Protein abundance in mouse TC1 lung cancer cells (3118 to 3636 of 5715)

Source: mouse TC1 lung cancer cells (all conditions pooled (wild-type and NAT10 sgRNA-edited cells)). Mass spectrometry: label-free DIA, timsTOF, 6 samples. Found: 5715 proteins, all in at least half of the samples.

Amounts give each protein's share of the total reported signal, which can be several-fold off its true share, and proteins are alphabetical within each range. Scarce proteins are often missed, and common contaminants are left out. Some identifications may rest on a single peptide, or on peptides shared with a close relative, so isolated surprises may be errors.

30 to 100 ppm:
RIKEN cDNA 2410002F23 gene (2410002F23Rik); AP2-associated protein kinase 1 (Aak1); sn-1-specific diacylglycerol lipase ABHD11 (Abhd11); Putative protein-lysine deacylase ABHD14B (Abhd14b); Short/branched chain specific acyl-CoA dehydrogenase, mitochondrial (Acadsb); Malonate--CoA ligase ACSF3, mitochondrial (Acsf3); Actin-related protein 10 (Actr10); Disintegrin and metalloproteinase domain-containing protein 10 (Adam10); ADP-ribosylhydrolase ARH3 (Adprs); Aftiphilin (Aftph); Glycogen debranching enzyme (Agl); Protein ELYS (Ahctf1); Allograft inflammatory factor 1-like (Aif1l); 1,5-anhydro-D-fructose reductase (Akr1e2).
Dolichyl pyrophosphate Glc1Man9GlcNAc2 alpha-1,3-glucosyltransferase (Alg8); RNA demethylase ALKBH5 (Alkbh5); N-acetylglucosamine-6-phosphate deacetylase (Amdhd2); Nuclear protein AMMECR1 (Ammecr1); AMP deaminase 3 (Ampd3); Anaphase-promoting complex subunit 4 (Anapc4); Anaphase-promoting complex subunit 7 (Anapc7); Ankyrin repeat and KH domain containing 1 (Ankhd1); Ankyrin repeat and LEM domain-containing protein 2 (Ankle2); tRNA endonuclease ANKZF1 (Ankzf1); AP-1 complex subunit gamma-like 2 (Ap1g2); AP-3 complex subunit delta-1 (Ap3d1); DCC-interacting protein 13-alpha (Appl1); Serine/threonine-protein kinase A-Raf (Araf).
Rho GTPase-activating protein 18 (Arhgap18); AT-rich interactive domain-containing protein 1A (Arid1a); Armadillo repeat-containing protein 10 (Armc10); Armadillo repeat-containing protein 6 (Armc6); Arpin (Arpin); Beta-arrestin-2 (Arrb2); Abnormal spindle-like microcephaly-associated protein homolog (Aspm); ATPase family, AAA domain containing 2 (Atad2); Ubiquitin-like-conjugating enzyme ATG3 (Atg3); Renin receptor (Atp6ap2); V-type proton ATPase subunit d 1 (Atp6v0d1); ATP synthase mitochondrial F1 complex assembly factor 2 (Atpaf2); Lipid droplet-regulating VLDL assembly factor AUP1 (Aup1); BRISC and BRCA1-A complex member 1 (Babam1).
BCAS3 microtubule associated cell migration factor (Bcas3); Mitochondrial chaperone BCS1 (Bcs1l); BMS1 homolog, ribosome assembly protein (Yeast) (Bms1); Bromodomain-containing protein 3 (Brd3); BRO1 domain-containing protein BROX (Brox); Mitotic checkpoint serine/threonine-protein kinase BUB1 beta (Bub1b); 18S rRNA (guanine-N(7))-methyltransferase (Bud23); Probable cysteine--tRNA ligase, mitochondrial (Cars2); Caspase-8 (Casp8); CCN family member 1 (Ccn1); Cyclin-A2 (Ccna2); G2/mitotic-specific cyclin-B1 (Ccnb1); G1/S-specific cyclin-D1 (Ccnd1); Cyclin-L1 (Ccnl1).
Cyclin-T1 (Ccnt1); CD44 antigen (Cd44); Translation initiation factor eIF2 assembly protein (Cdc123); Cell division cycle protein 16 homolog (Cdc16); Cyclin-dependent kinase 12 (Cdk12); Cyclin-dependent kinase 14 (Cdk14); Cyclin-dependent kinase 5 (Cdk5); Cilia- and flagella-associated protein 418 (Cfap418); Chromatin assembly factor 1 subunit B (Chaf1b); Coiled-coil-helix-coiled-coil-helix domain-containing protein 2 (Chchd2); Charged multivesicular body protein 3 (Chmp3); Chromatin accessibility complex protein 1 (Chrac1); Anamorsin (Ciapin1); CAP-Gly domain-containing linker protein 2 (Clip2).
ATP-dependent clpX-like chaperone, mitochondrial (Clpx); Clathrin light chain A (Clta); Clathrin light chain B (Cltb); Cap-specific mRNA (nucleoside-2'-O-)-methyltransferase 2 (Cmtr2); CCHC-type zinc finger nucleic acid binding protein (Cnbp); CCR4-NOT transcription complex subunit 6-like (Cnot6l); Bifunctional coenzyme A synthase (Coasy); Conserved oligomeric Golgi complex subunit 2 (Cog2); Conserved oligomeric Golgi complex subunit 4 (Cog4); Conserved oligomeric Golgi complex subunit 6 (Cog6); COMM domain-containing protein 10 (Commd10); Catechol O-methyltransferase domain-containing protein 1 (Comtd1); Ubiquinone biosynthesis O-methyltransferase, mitochondrial (Coq3); Cytochrome c oxidase subunit 5B, mitochondrial (Cox5b).
Cytokine receptor-like factor 3 (Crlf3); Casein kinase I isoform gamma-1 (Csnk1g1); CST complex subunit CTC1 (Ctc1); Spliceosome-associated protein CWC15 homolog (Cwc15); Coxsackievirus and adenovirus receptor homolog (Cxadr); Cytochrome b-245 chaperone 1 (Cybc1); Ubiquitin carboxyl-terminal hydrolase CYLD (Cyld); Disabled homolog 2 (Dab2); Dynactin subunit 6 (Dctn6); DCN1-like protein 1 (Dcun1d1); DCN1-like protein 5 (Dcun1d5); ATP-dependent RNA helicase DDX25 (Ddx25); Desumoylating isopeptidase 1 (Desi1); D-glutamate cyclase, mitochondrial (Dglucy).
Dehydrogenase/reductase SDR family member 4 (Dhrs4); Dehydrogenase/reductase SDR family member 9 (Dhrs9); RNA helicase (Dhx16); ATP-dependent RNA helicase DHX8 (Dhx8); Protein diaphanous homolog 1 (Diaph1); DLG associated protein 5 (Dlgap5); Distal membrane-arm assembly complex protein 1 (Dmac1); Dynein axonemal assembly factor 10 (Dnaaf10); DnaJ homolog subfamily B member 4 (Dnajb4); DnaJ homolog subfamily B member 6 (Dnajb6); DnaJ homolog subfamily C member 16 (Dnajc16); Dynamin-1 (Dnm1); Docking protein 1 (Dok1); Diphthine methyltransferase (Dph7).
D-aminoacyl-tRNA deacylase 2 (Dtd2); tRNA-dihydrouridine(20) synthase [NAD(P)+]-like (Dus2); Ethylmalonyl-CoA decarboxylase (Echdc1); Enoyl-CoA hydratase domain-containing protein 2, mitochondrial (Echdc2); Protein ECT2 (Ect2); ER degradation-enhancing alpha-mannosidase-like protein 3 (Edem3); EEF1A lysine methyltransferase 4 (Eef1akmt4); Egl nine homolog 1 (Egln1); eIF-2-alpha kinase GCN2 (Eif2ak4); Elongin-A (Eloa); EMILIN-2 (Emilin2); Protein 4.1 (Epb41); Erythrocyte membrane protein band 4.1 like 1 (Epb41l1); Band 4.1-like protein 2 (Epb41l2).
Epiplakin (Eppk1); General transcription and DNA repair factor IIH helicase subunit XPD (Ercc2); General transcription and DNA repair factor IIH helicase/translocase subunit XPB (Ercc3); Electron transfer flavoprotein-ubiquinone oxidoreductase, mitochondrial (Etfdh); Exocyst complex component 1 (Exoc1); Exocyst complex component 5 (Exoc5); Exocyst complex component 7 (Exoc7); Histone-lysine N-methyltransferase EZH2 (Ezh2); Fas apoptotic inhibitory molecule 1 (Faim); Protein Noxp20 (Fam114a1); Protein FAM136A (Fam136a); Protein FAM91A1 (Fam91a1); Fanconi anemia group I protein homolog (Fanci); F-box only protein 22 (Fbxo22).
FH1/FH2 domain-containing protein 1 (Fhod1); Peptidyl-prolyl cis-trans isomerase FKBP7 (Fkbp7); FAD synthase (Flad1); Focadhesin (Focad); Forkhead box protein K1 (Foxk1); FAD-dependent oxidoreductase domain-containing protein 1 (Foxred1); UAP56-interacting factor (Fyttd1); Cyclin-G-associated kinase (Gak); Lysosomal acid glucosylceramidase (Gba1); Glutaryl-CoA dehydrogenase, mitochondrial (Gcdh); GRB10-interacting GYF protein 2 (Gigyf2); ARF GTPase-activating protein GIT2 (Git2); Glycosylated lysosomal membrane protein (Glmp); Glutamine synthetase (Glul).
Predicted gene 20708 (Gm20708); Predicted gene 21992 (Gm21992); N(6)-L-threonylcarbamoyladenine synthase (Gm28778); Guanine nucleotide-binding protein subunit alpha-13 (Gna13); Guanine nucleotide-binding protein-like 3-like protein (Gnl3l); Dihydroxyacetone phosphate acyltransferase (Gnpat); N-acetylglucosamine-6-sulfatase (Gns); Golgi integral membrane protein 4 (Golim4); GPN-loop GTPase 3 (Gpn3); Beta-adrenergic receptor kinase 1 (Grk2); General transcription factor IIH subunit 3 (Gtf2h3); General transcription factor IIIC, polypeptide 3 (Gtf3c3); Histidine--tRNA ligase, mitochondrial (Hars2); HAUS augmin-like complex subunit 5 (Haus5).
HBS1-like protein (Hbs1l); E3 ubiquitin-protein ligase HECTD3 (Hectd3); DNA helicase B (Helb); Probable E3 ubiquitin-protein ligase HERC4 (Herc4); Beta-hexosaminidase subunit alpha (Hexa); Heparan-alpha-glucosaminide N-acetyltransferase (Hgsnat); Signal peptide peptidase (Hm13); Hydroxymethylglutaryl-CoA lyase, mitochondrial (Hmgcl); Non-histone chromosomal protein HMG-14 (Hmgn1); Protein Hook homolog 3 (Hook3); GTPase HRas (Hras); Inactive hydroxysteroid dehydrogenase-like protein 1 (Hsdl1); Isoamyl acetate-hydrolyzing esterase 1 homolog (Iah1); Inhibitor of Bruton tyrosine kinase (Ibtk).
Interferon-induced transmembrane protein 3 (Ifitm3); Interferon-related developmental regulator 2 (Ifrd2); Intraflagellar transport protein 25 homolog (Ift25); Insulin-like growth factor 1 receptor (Igf1r); Immunoglobulin superfamily member 8 (Igsf8); Inhibitor of nuclear factor kappa-B kinase subunit beta (Ikbkb); Alpha-internexin (Ina); Inositol polyphosphate 1-phosphatase (Inpp1); Type II inositol 1,4,5-trisphosphate 5-phosphatase (Inpp5b); Integrator complex subunit 11 (Ints11); Importin-13 (Ipo13); IQ motif containing GTPase activating protein 3 (Iqgap3); Interferon regulatory factor 2-binding protein 1 (Irf2bp1); Ubiquitin-like protein ISG15 (Isg15).
Isochorismatase domain-containing protein 2A (Isoc2a); Intersectin-2 (Itsn2); Protein jagunal homolog 1 (Jagn1); Tyrosine-protein kinase (Jak1); BTB/POZ domain-containing protein KCTD5 (Kctd5); Lysine-specific demethylase 2A (Kdm2a); Kinesin-like protein KIF14 (Kif14); Kinesin-like protein KIF15 (Kif15); Kinesin-like protein KIF22 (Kif22); Chromosome-associated kinesin KIF4 (Kif4); Kelch-like protein 9 (Klhl9); Lysine-rich nucleolar protein 1 (Knop1); Protein KTI12 homolog (Kti12); L-2-hydroxyglutarate dehydrogenase, mitochondrial (L2hgdh).
Ragulator complex protein LAMTOR3 (Lamtor3); LanC-like protein 2 (Lancl2); La-related protein 4B (Larp4b); Galectin-8 (Lgals8); Lamin-B2 (Lmnb2); Endoplasmic reticulum junction formation protein lunapark (Lnpk); Lipoma-preferred partner homolog (Lpp); Leucine-rich repeat-containing protein 57 (Lrrc57); Leucine-rich repeat flightless-interacting protein 1 (Lrrfip1); Leucine zipper protein 1 (Luzp1); LYR motif-containing protein 2 (Lyrm2); LYR motif-containing protein 4 (Lyrm4); m-AAA protease-interacting protein 1, mitochondrial (Maip1); Endoplasmic reticulum mannosyl-oligosaccharide 1,2-alpha-mannosidase (Man1b1).
Lysosomal alpha-mannosidase (Man2b1); MAP kinase-activated protein kinase 2 (Mapkapk2); Serine/threonine-protein kinase MARK2 (Mark2); Malonyl-CoA-acyl carrier protein transacylase, mitochondrial (Mcat); Mutated in colorectal cancers (Mcc); Methylcrotonoyl-CoA carboxylase subunit alpha, mitochondrial (Mccc1); Methylcrotonoyl-CoA carboxylase beta chain, mitochondrial (Mccc2); Mitochondrial calcium uniporter regulator 1 (Mcur1); Magnesium-dependent phosphatase 1 (Mdp1); Mediator of RNA polymerase II transcription subunit 17 (Med17); Mediator of RNA polymerase II transcription subunit 20 (Med20); Mediator of RNA polymerase II transcription subunit 24 (Med24); eEF1A lysine and N-terminal methyltransferase (Mettl13); RNA N(6)-adenosine-methyltransferase METTL16 (Mettl16).
tRNA N(3)-cytidine methyltransferase METTL2 (Mettl2); Methyltransferase-like 26 (Mettl26); N(6)-adenosine-methyltransferase catalytic subunit METTL3 (Mettl3); Protein-L-histidine N-pros-methyltransferase (Mettl9); Mitofusin-1 (Mfn1); Alpha-1,6-mannosyl-glycoprotein 2-beta-N-acetylglucosaminyltransferase (Mgat2); Mitochondrial intermediate peptidase (Mipep); Mitochondrial pyruvate carrier 2 (Mpc2); M-phase phosphoprotein 8 (Mphosph8); C-type mannose receptor 2 (Mrc2); Large ribosomal subunit protein bL20m (Mrpl20); Large ribosomal subunit protein uL23m (Mrpl23); Large ribosomal subunit protein bL34m (Mrpl34); Large ribosomal subunit protein bL35m (Mrpl35).
Large ribosomal subunit protein mL49 (Mrpl49); Large ribosomal subunit protein mL51 (Mrpl51); Large ribosomal subunit protein mL53 (Mrpl53); Large ribosomal subunit protein mL55 (Mrpl55); Small ribosomal subunit protein uS3m (Mrps24); Small ribosomal subunit protein bS6m (Mrps6); Myocardin-related transcription factor B (Mrtfb); 5-formyltetrahydrofolate cyclo-ligase (Mthfsl); Poly(A) RNA polymerase, mitochondrial (Mtpap); Methionine synthase reductase (Mtrr); Metaxin-2 (Mtx2); c-Myc-binding protein (Mycbp); Unconventional myosin-VI (Myo6); Myosin IXb (Myo9b).
N-alpha-acetyltransferase 16, NatA auxiliary subunit (Naa16); H/ACA ribonucleoprotein complex non-core subunit NAF1 (Naf1); Alpha-N-acetylglucosaminidase (Naglu); Alpha-soluble NSF attachment protein (Napa); Gamma-soluble NSF attachment protein (Napg); Asparaginyl-tRNA synthetase (Nars2); Nibrin (Nbn); Nuclear cap-binding protein subunit 2 (Ncbp2); RIKEN cDNA 0610012G03 gene (Ncbp2as2); Neutral cholesterol ester hydrolase 1 (Nceh1); Nuclear receptor coactivator 2 (Ncoa2); NADH dehydrogenase [ubiquinone] 1 alpha subcomplex subunit 7 (Ndufa7); Complex I intermediate-associated protein 30, mitochondrial (Ndufaf1); NADH dehydrogenase [ubiquinone] 1 beta subcomplex subunit 6 (Ndufb6).
NADH dehydrogenase [ubiquinone] iron-sulfur protein 5 (Ndufs5); Adaptin ear-binding coat-associated protein 1 (Necap1); Adaptin ear-binding coat-associated protein 2 (Necap2); Nectin-2 (Nectin2); Nucleolus and neural progenitor protein (Nepro); Neurofibromin (Nf1); Nipped-B-like protein (Nipbl); Protein NipSnap homolog 3B (Nipsnap3b); Nitric oxide-associated protein 1 (Noa1); Polynucleotide 5'-hydroxyl-kinase NOL9 (Nol9); Nitric oxide synthase-interacting protein (Nosip); Nuclear receptor 2C2-associated protein (Nr2c2ap); COUP transcription factor 2 (Nr2f2); Nuclear receptor-binding protein (Nrbp1).
Nrf1 protein (Nrf1); Sterol-4-alpha-carboxylate 3-dehydrogenase, decarboxylating (Nsdhl); 28S rRNA (cytosine-C(5))-methyltransferase (Nsun5); 5'(3')-deoxyribonucleotidase, cytosolic type (Nt5c); 5'-nucleotidase (Nt5e); Cancer-related nucleoside-triphosphatase homolog (Ntpcr); Cytosolic Fe-S cluster assembly factor NUBP1 (Nubp1); Diphosphoinositol polyphosphate phosphohydrolase 2 (Nudt4); NTF2-related export protein 1 (Nxt1); Protein odr-4 homolog (Odr4); Prolyl 3-hydroxylase OGFOD1 (Ogfod1); Origin recognition complex subunit 1 (Orc1); Origin recognition complex subunit 4 (Orc4); OTU domain-containing protein 7B (Otud7b).
Mitochondrial inner membrane protein OXA1L (Oxa1l); Phosphofurin acidic cluster sorting protein 1 (Pacs1); RNA polymerase II-associated factor 1 homolog (Paf1); Mitochondrial import inner membrane translocase subunit TIM16 (Pam16); Poly(rC)-binding protein 3 (Pcbp3); Propionyl-CoA carboxylase beta chain, mitochondrial (Pccb); PCI domain-containing protein 2 (Pcid2); Pericentriolar material 1 protein (Pcm1); Choline-phosphate cytidylyltransferase A (Pcyt1a); Programmed cell death protein 4 (Pdcd4); 2',5'-phosphodiesterase 12 (Pde12); Peptide deformylase, mitochondrial (Pdf); Xaa-Pro dipeptidase (Pepd); PHD finger protein 10 (Phf10).
Pleckstrin homology-like domain family B member 2 (Phldb2); Phosphatidylinositol 4-kinase beta (Pi4kb); Phosphatidylinositol 4-phosphate 3-kinase C2 domain-containing subunit alpha (Pik3c2a); Phosphatidylinositol 3-kinase catalytic subunit type 3 (Pik3c3); Phosphatidylinositol 3-kinase regulatory subunit beta (Pik3r2); PIN2/TERF1-interacting telomerase inhibitor 1 (Pinx1); Phosphatidylinositol 5-phosphate 4-kinase type-2 gamma (Pip4k2c); Lysosomal phospholipase A and acyltransferase (Pla2g15); Putative phospholipase B-like 2 (Plbd2); 5'-3' exonuclease PLD3 (Pld3); Pleckstrin homology domain-containing family F member 1 (Plekhf1); Plexin-A1 (Plxna1); Protein O-glucosyltransferase 3 (Poglut3); DNA polymerase alpha catalytic subunit (Pola1).
DNA polymerase delta subunit 3 (Pold3); DNA-directed RNA polymerase I subunit RPA49 (Polr1e); DNA-directed RNA polymerase III subunit RPC2 (Polr3b); Serum paraoxonase/arylesterase 2 (Pon2); Peptidyl-prolyl cis-trans isomerase C (Ppic); Peptidyl-prolyl cis-trans isomerase-like 3 (Ppil3); Inositol hexakisphosphate and diphosphoinositol-pentakisphosphate kinase 2 (Ppip5k2); Serine/threonine-protein phosphatase 1 regulatory subunit 10 (Ppp1r10); Serine/threonine-protein phosphatase 2B catalytic subunit beta isoform (Ppp3cb); Protein kinase C iota type (Prkci); DNA-dependent protein kinase catalytic subunit (Prkdc); Interferon-inducible double-stranded RNA-dependent protein kinase activator A (Prkra); Phosphoribosyl pyrophosphate synthase-associated protein 2 (Prpsap2); Paired mesoderm homeobox protein 1 (Prrx1).
Homologous-pairing protein 2 homolog (Psmc3ip); Polypyrimidine tract-binding protein 3 (Ptbp3); Prostaglandin E synthase 2 (Ptges2); Probable peptidyl-tRNA hydrolase (Ptrh1); tRNA pseudouridine synthase Pus10 (Pus10); Poliovirus receptor (Pvr); Glycogen phosphorylase, muscle form (Pygm); Ras-related protein Rab-12 (Rab12); Ras-related protein Rab-30 (Rab30); Ras-related protein Rab-35 (Rab35); Ras-related protein Rab-3D (Rab3d); Rab3 GTPase-activating protein catalytic subunit (Rab3gap1); Ras-related protein Rab-4B (Rab4b); Ras-related protein Rab-5A (Rab5a).
Rab GTPase-activating protein 1 (Rabgap1); Guanine nucleotide exchange factor MSS4 (Rabif); E3 ubiquitin-protein ligase RAD18 (Rad18); Ankycorbin (Rai14); Ras-related protein Rap-2b (Rap2b); E3 ubiquitin-protein ligase RBBP6 (Rbbp6); RNA-binding protein 7 (Rbm7); RNA-binding motif, single-stranded-interacting protein 2 (Rbms2); Roquin-1 (Rc3h1); REST corepressor 1 (Rcor1); Transcription factor RelB (Relb); MHC class II regulatory factor RFX1 (Rfx1); Antiviral innate immune response receptor RIG-I (Rigi); Receptor-interacting serine/threonine-protein kinase 1 (Ripk1).
Receptor-interacting serine/threonine-protein kinase 3 (Ripk3); Ribonuclease H2 subunit C (Rnaseh2c); RING finger protein 214 (Rnf214); Rho-associated protein kinase 1 (Rock1); Replication protein A 14 kDa subunit (Rpa3); Ribose-5-phosphate isomerase (Rpia); Ribonuclease P protein subunit p25-like protein (Rpp25l); Regulation of nuclear pre-mRNA domain-containing protein 2 (Rprd2); Pseudouridylate synthase RPUSD4, mitochondrial (Rpusd4); Ras-related protein R-Ras (Rras); Regulator of telomere elongation helicase 1 (Rtel1); Runt-related transcription factor 1 (Runx1); RUS family member 1 (Rusf1); Histone deacetylase complex subunit SAP130 (Sap130).
Store-operated calcium entry-associated regulatory factor (Saraf); SR-related and CTD-associated factor 8 (Scaf8); Secretory carrier-associated membrane protein 1 (Scamp1); Septin-10 (Septin10); Septin-5 (Septin5); Actin-histidine N-methyltransferase (Setd3); N-lysine methyltransferase SETD6 (Setd6); Splicing factor 3B subunit 4 (Sf3b4); SH2B adapter protein 1 (Sh2b1); SH3 domain-binding protein 1 (Sh3bp1); Endophilin-A2 (Sh3gl1); S-phase kinase-associated protein 1 (Skp1); Peroxisomal membrane protein PMP34 (Slc25a17); Choline transporter-like protein 2 (Slc44a2).
Solute carrier family 4 (anion exchanger), member 1, adaptor protein (Slc4a1ap); Sodium- and chloride-dependent taurine transporter (Slc6a6); Sodium- and chloride-dependent glycine transporter 1 (Slc6a9); SWI/SNF-related matrix-associated actin-dependent regulator of chromatin subfamily B member 1 (Smarcb1); Nonsense-mediated mRNA decay factor SMG9 (Smg9); Survival of motor neuron-related-splicing factor 30 (Smndc1); Sphingomyelin phosphodiesterase 2 (Smpd2); Acid sphingomyelinase-like phosphodiesterase 3b (Smpdl3b); SNARE-associated protein Snapin (Snapin); Small nuclear ribonucleoprotein F (Snrpf); Sorting nexin-17 (Snx17); Son DNA binding protein (Son); Sperm-associated antigen 7 (Spag7); Spartin (Spart).
Serine palmitoyltransferase 2 (Sptlc2); Snf2-related CREBBP activator protein (Srcap); Signal recognition particle 19 kDa protein (Srp19); Serine/arginine-rich splicing factor 4 (Srsf4); Sulfiredoxin-1 (Srxn1); Single-stranded DNA-binding protein, mitochondrial (Ssbp1); STARD3 N-terminal-like protein (Stard3nl); Serine/threonine-protein kinase 38-like (Stk38l); Stathmin-2 (Stmn2); Striatin (Strn); Syntaxin-5 (Stx5); Syntaxin-binding protein 3 (Stxbp3); Syntaxin binding protein 6 (amisyn) (Stxbp6); Inactive C-alpha-formylglycine-generating enzyme 2 (Sumf2).
SUN domain-containing protein 1 (Sun1); Synaptophysin-like protein 1 (Sypl1); Transgelin (Tagln); Protein TANC1 (Tanc1); Transport and Golgi organization protein 6 homolog (Tango6); Transmembrane anterior posterior transformation protein 1 (Tapt1); TBC1 domain family member 8B (Tbc1d8b); Tyrosyl-DNA phosphodiesterase 1 (Tdp1); Dimethyladenosine transferase 1, mitochondrial (Tfb1m); Thrombospondin-2 (Thbs2); THO complex subunit 2 (Thoc2); THO complex subunit 7 homolog (Thoc7); Mitochondrial import inner membrane translocase subunit Tim10 (Timm10); Mitochondrial import inner membrane translocase subunit Tim21 (Timm21).
Mitochondrial import inner membrane translocase subunit Tim22 (Timm22); Metalloproteinase inhibitor 1 (Timp1); Tight junction-associated protein 1 (Tjap1); Transmembrane 9 superfamily member 1 (Tm9sf1); Transmembrane protein 14C (Tmem14c); Transmembrane protein 181A (Tmem181a); Transmembrane protein 209 (Tmem209); Target of EGR1 protein 1 (Toe1); Mitochondrial import receptor subunit TOM5 homolog (Tomm5); DNA topoisomerase 3-beta-1 (Top3b); Torsin-1A-interacting protein 2 (Tor1aip2); Cellular tumor antigen p53 (Tp53); TraB domain-containing protein (Trabd); Trafficking protein particle complex subunit 1 (Trappc1).
Trafficking protein particle complex subunit 12 (Trappc12); Trafficking protein particle complex subunit 4 (Trappc4); Trafficking protein particle complex 8 (Trappc8); E3 ubiquitin-protein ligase TRIM47 (Trim47); Triple functional domain protein (Trio); TRIO and F-actin-binding protein (Triobp); tRNA dimethylallyltransferase (Trit1); tRNA methyltransferase 10 homolog C (Trmt10c); Zinc finger transcription factor Trps1 (Trps1); Tetratricopeptide repeat protein 5 (Ttc5); Tubulin--tyrosine ligase (Ttl); Gamma-tubulin complex component 3 (Tubgcp3); Speckle targeted PIP5K1A-regulated poly(A) polymerase (Tut1); Alpha-taxilin (Txlna).
Thioredoxin, mitochondrial (Txn2); Thioredoxin domain-containing protein 9 (Txndc9); Ubiquitin-conjugating enzyme E2 D1 (Ube2d1); Ubiquitin-conjugating enzyme E2 G1 (Ube2g1); Ubiquitin-conjugating enzyme E2 H (Ube2h); Ubiquitin-conjugating enzyme E2 Q1 (Ube2q1); Ubiquitin-conjugating enzyme E2 S (Ube2s); Ubiquilin-4 (Ubqln4); Ufm1-specific protease 2 (Ufsp2); Uracil phosphoribosyltransferase homolog (Uprt); Ubiquitin carboxyl-terminal hydrolase 22 (Usp22); Ubiquitin carboxyl-terminal hydrolase 48 (Usp48); U3 small nucleolar RNA-associated protein 14 homolog A (Utp14a); Something about silencing protein 10 (Utp3).
Protein VAC14 homolog (Vac14); Vesicle-associated membrane protein 8 (Vamp8); Valine--tRNA ligase, mitochondrial (Vars2); Spermatogenesis-defective protein 39 homolog (Vipas39); Vacuolar ATPase assembly protein VMA22 (Vma22); Vacuolar protein sorting-associated protein 11 homolog (Vps11); Intermembrane lipid transfer protein VPS13A (Vps13a); Vacuolar protein sorting-associated protein 26B (Vps26b); Vacuolar protein sorting-associated protein 33A (Vps33a); Vacuolar protein sorting-associated protein 51 homolog (Vps51); Wings apart-like protein homolog (Wapl); WD repeat domain phosphoinositide-interacting protein 3 (Wdr45b); Integrator complex assembly factor WDR73 (Wdr73); Widely-interspaced zinc finger motifs (Wiz).
Serine/threonine-protein kinase WNK1 (Wnk1); ATPase WRNIP1 (Wrnip1); Xaa-Pro aminopeptidase 3 (Xpnpep3); 5'-3' exoribonuclease 1 (Xrn1); Protein YIF1B (Yif1b); Protein YIPF3 (Yipf3); Protein archease (Zbtb8os); Zinc finger CCCH domain-containing protein 11A (Zc3h11a); Zinc finger CCCH domain-containing protein 14 (Zc3h14); Zinc finger C3HC-type protein 1 (Zc3hc1); mRNA decay activator protein ZFP36L2 (Zfp36l2); Zinc finger CCCH-type with G patch domain-containing protein (Zgpat); Zinc finger protein 706 (Znf706); Zinc-regulated GTPase metalloprotein activator 1 (Zng1).
Zinc finger Ran-binding domain-containing protein 2 (Zranb2).